APOA4 Apolipoprotein A-IV in Macaca mulatta [F7FQN6]

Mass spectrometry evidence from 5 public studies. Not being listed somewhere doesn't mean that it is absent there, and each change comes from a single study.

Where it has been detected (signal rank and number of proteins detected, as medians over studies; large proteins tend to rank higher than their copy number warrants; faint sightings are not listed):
  cerebrospinal fluid — rank 71 of 750 (1 study)
  duodenum — rank 280 of 5900 (1 study)
  aortic arch — rank 1400 of 4800 (1 study)
  seminal plasma — rank 860 of 1600 (1 study)
  ovary — rank 1500 of 4400 (1 study)
  adrenal gland — rank 2100 of 7100 (1 study)
  fallopian tube — rank 2100 of 6400 (1 study)
  liver — rank 2400 of 4900 (1 study)
  pancreas — rank 2700 of 5300 (1 study)

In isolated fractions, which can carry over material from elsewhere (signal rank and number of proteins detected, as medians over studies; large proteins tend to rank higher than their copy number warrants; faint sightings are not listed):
  blood plasma, depleted of abundant proteins — rank 27 of 300 (1 study)
  amniotic fluid, depleted of abundant proteins — rank 130 of 1300 (1 study)

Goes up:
  elderly (23-27 years) vs juvenile (3 years) — aortic arch of female rhesus macaques — 8.9-fold (n=4)
  elderly (23-27 years) vs young adult (7-8 years) — aortic arch of female rhesus macaques — 5.2-fold (n=4)